# A0A337SA21 Ig-like domain-containing protein, Felis catus

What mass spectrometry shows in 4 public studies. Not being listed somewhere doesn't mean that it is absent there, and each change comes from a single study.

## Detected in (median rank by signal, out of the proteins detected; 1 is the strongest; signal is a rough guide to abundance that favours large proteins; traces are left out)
- connective tissue  #22 of 1800 (1 study)
- blood serum  #61 of 1600 (1 study)
- adipose tissue  #59 of 350 (1 study)
- urine  #60 of 200 (1 study)
- skeletal muscle  #280 of 2100 (1 study)
- oocytes  #520 of 3200 (1 study)